**Gapdh1 (Glyceraldehyde-3-phosphate dehydrogenase 1), Drosophila melanogaster**

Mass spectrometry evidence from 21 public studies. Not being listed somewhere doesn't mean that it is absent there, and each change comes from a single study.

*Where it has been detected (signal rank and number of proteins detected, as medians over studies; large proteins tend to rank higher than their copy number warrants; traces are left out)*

whole body | no. 40 of 4900 (2 studies, 8 to 72)
head | no. 54 of 4600 (4 studies, 32 to 220)
S2R+ cells | no. 58 of 4200 (1 study)
preblastoderm embryo extract | no. 51 of 2500 (1 study)
prepupa | no. 120 of 6900 (1 study)
larva | no. 130 of 5100 (2 studies, 9 to 240)
midgut | no. 250 of 1900 (2 studies, 42 to 450)
flight muscle | no. 300 of 2200 (1 study)
embryo | no. 250 of 1600 (1 study)
S2 cells (Drosophila melanogaster with Cricket paralysis virus) | no. 320 of 1400 (1 study)
S2 cells | no. 350 of 1400 (1 study)
female reproductive tract | no. 490 of 1700 (1 study)
testis | no. 1000 of 5700 (1 study)
male accessory gland | no. 560 of 1500 (1 study)

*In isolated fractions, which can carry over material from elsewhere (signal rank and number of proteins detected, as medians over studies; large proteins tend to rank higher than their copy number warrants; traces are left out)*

brain, mitochondria | no. 67 of 2000 (1 study)
L2-4 cells, cytoplasm | no. 360 of 3300 (1 study)
ovarian somatic cells, chromatin | no. 180 of 690 (1 study)
L2-4 cells, membranes | no. 680 of 3900 (1 study)
L2-4 cells, soluble nuclear extract | no. 770 of 3800 (1 study)
L2-4 cells, chromatin | no. 810 of 3400 (1 study)

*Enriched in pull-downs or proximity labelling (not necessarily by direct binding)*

Golgi Mgat2-TurboID vs cytosolic V5-TurboID labeling [NeutrAvidin pull-downs of biotinylated proteins from fat body of Drosophila melanogaster larvae 6 h after wing imaginal disc ablation]: 2.4x (n=3)
ER BirA*G3-ER vs cytosolic V5-TurboID labeling [NeutrAvidin pull-downs of biotinylated proteins from fat body of Drosophila melanogaster larvae 6 h after wing imaginal disc ablation]: 2.8x (n=3)
Golgi Mgat2-TurboID vs cytosolic V5-TurboID labeling [NeutrAvidin pull-downs of biotinylated proteins from fat body of Drosophila melanogaster larvae 0 h after wing imaginal disc ablation]: 3.2x (n=3)
ER BirA*G3-ER vs cytosolic V5-TurboID labeling [NeutrAvidin pull-downs of biotinylated proteins from fat body of Drosophila melanogaster larvae 0 h after wing imaginal disc ablation]: 3x (n=3)
Golgi Mgat2-TurboID vs cytosolic V5-TurboID [biotinylated proteins pulled down from larval hemolymph of Drosophila melanogaster expressing a biotin ligase in the fat body]: 2.1x (n=3)
ER BirA*G3-ER vs lacZ control without TurboID [biotinylated proteins pulled down from larval hemolymph of Drosophila melanogaster expressing a biotin ligase in the fat body]: 2.2x (n=3)
detour:GFP pull-down vs GFP alone [anti-GFP pull-downs from Drosophila S2 cells vs anti-GFP pull-downs from Drosophila S2 cells expressing GFP]: quantified only in detour:GFP (n=3)